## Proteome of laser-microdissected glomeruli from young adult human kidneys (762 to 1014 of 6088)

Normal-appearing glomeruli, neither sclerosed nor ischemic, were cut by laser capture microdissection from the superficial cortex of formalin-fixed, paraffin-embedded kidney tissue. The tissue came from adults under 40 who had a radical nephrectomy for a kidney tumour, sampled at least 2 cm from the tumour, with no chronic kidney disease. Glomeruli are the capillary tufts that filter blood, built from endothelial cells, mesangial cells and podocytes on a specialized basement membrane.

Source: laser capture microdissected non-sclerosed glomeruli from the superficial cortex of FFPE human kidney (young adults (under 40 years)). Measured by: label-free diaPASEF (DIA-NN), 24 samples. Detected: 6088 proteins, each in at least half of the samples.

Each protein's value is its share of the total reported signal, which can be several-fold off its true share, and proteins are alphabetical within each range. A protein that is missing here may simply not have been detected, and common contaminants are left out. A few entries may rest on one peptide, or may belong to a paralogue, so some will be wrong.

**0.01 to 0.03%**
ACTA1
ACTR2
ADD1
ADH1B
ADIRF
ADK
AHCYL1
AIF1L
AKAP12
AKR7A3
ALDH1B1
ALDH1L1
ALDH5A1
ANK1
ANXA3
AOC3
APEH
APMAP
APOD
ARF6
ARL3
ARL6IP5
ARL8B
ARPC1B
ARPC5L
ATP5ME
ATP5PF
ATP6V0D1
ATP6V1E1
ATP6V1H
AUH
BBOX1
BCAP31
BPGM
C5
CACNG6
CALU
CAST
CCT7
CD34
CD59
CDC37
CDC5L
CDH13
CGNL1
CHCHD3
CIRBP
CMPK1
CORO1A
COX7A2
CPPED1
CRK
CTSZ
CUTA
CYB5R1
DARS1
DBN1
DBNL
DDX5
DERA
DHRS4
DNM1L
DNM2
DNPEP
DPP4
DYNLL1
DYSF
ECHDC1
EFNB1
EIF2S1
EIF3CL
ELAVL1
ELOB
EMD
EML1
EML2
EPB41L2
EPHX2
EPRS1
ETFA
F2
FAT3
FLT1
GALK1
GALM
GATD3B
GBE1
GEMIN4
GET3
GGT1
GNB2
GNG5
GPHN
GPX1
GYG1
HAAO
HLA-C
HMGB2
HMGCL
HNRNPDL
HNRNPH3
HSD17B4
HSPA12B
IARS1
IFIT1B
IGHG4
IGHV3-7
IGLC3
ILF2
ILF3
IMMT
INF2
INHBE
ITIH1
IVD
JUP
KANK3
KBTBD3
KCTD12
KHK
KIF5B
KIRREL1
KPNB1
KRAS
KRT19
LCP1
LMNB1
LMO7
LRRC47
LSM3
LYPLA1
MACROH2A2
MAGI2
MAOB
MAPT
MAT2B
MATR3
MECP2
MGST2
MPRIP
MYADM
MYO1E
NAP1L4
NAPRT
NDUFA4
NDUFB11
NDUFS3
NDUFV1
NECTIN2
NFASC
NIPSNAP2
NIT2
NNT
NONO
NPEPPS
NRAS
NRGN
NSF
NSFL1C
NUMA1
OSTF1
PAFAH1B3
PBLD
PC
PCCA
PCCB
PECAM1
PFKM
PFN2
PGLYRP2
PHGDH
PICALM
PLPBP
PML
PPP1CB
PPP2R1A
PRKDC
PRPH
PSAT1
PSMA6
PSMB6
PSMC4
PSMD6
PSMF1
PTBP1
RAB14
RAB5B
RARS1
RASIP1
RECQL
REEP5
RNPEP
RPE
RPL13A
RPL34
RPL36
RPL38
RPS12
RPS21
RPS27
RPS3A
RPS7
RRBP1
SAR1A
SARNP
SARS1
SBDS
SDHB
SEC22B
SEC31A
SERPINF2
SF3B2
SH3BGRL2
SLC25A1
SLC25A24
SLK
SMC1A
SNRPB
SNRPD3
SNTB2
SNX2
SPTA1
SPTB
SRSF9
STAT1
STX7
SUMO2
SUN2
SUOX
SYPL1
TAPBP
TBCA
TFG
THBS1
TMED10
TMPO
TNKS1BP1
TSPO
TST
TSTD1
TXNDC5
UBE2D3
UFM1
UGT1A9
UMOD
USP5
UTRN
VAPA
VDAC1
VPS4B
VWA1
WARS1
WASL